Effect of 8-hour bilirubin treatment on polar metabolites in Plasmodium falciparum-infected human red blood cell cultures

Red blood cell cultures carrying synchronized Plasmodium falciparum trophozoites were treated for 8 hours with 41 µM unconjugated bilirubin or with the DMSO vehicle. Bilirubin, the heme breakdown pigment that builds up in jaundice, was proposed to act directly on the parasite inside the red cell. Polar metabolites were measured by HILIC mass spectrometry.

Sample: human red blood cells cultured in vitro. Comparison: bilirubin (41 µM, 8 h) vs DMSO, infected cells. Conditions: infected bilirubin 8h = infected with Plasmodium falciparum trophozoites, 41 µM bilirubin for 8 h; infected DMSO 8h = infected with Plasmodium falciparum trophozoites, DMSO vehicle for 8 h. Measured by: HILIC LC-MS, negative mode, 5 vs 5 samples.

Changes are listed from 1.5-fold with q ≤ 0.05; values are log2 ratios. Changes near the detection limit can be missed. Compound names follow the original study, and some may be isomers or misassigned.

Of 96 compounds compared, none was higher and 4 lower in “infected bilirubin 8h” than in “infected DMSO 8h”.

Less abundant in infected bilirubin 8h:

| compound | log2 ratio | same direction in | q |
| --- | --- | --- | --- |
| Pipecolic acid | -2.4 | 5/5 | 3e-05 |
| N-Acetylalanine (tentative) | -0.9 | 5/5 | 0.001 |
| Lysine | -0.8 | 5/5 | 3e-05 |
| Valine | -0.7 | 5/5 | 0.04 |

The large rise in bilirubin reflects uptake of the added compound. Pipecolic acid falls, and so do lysine and valine. Pipecolic acid is found almost only in infected cultures. Lysine and valine are amino acids the parasite obtains partly by digesting hemoglobin.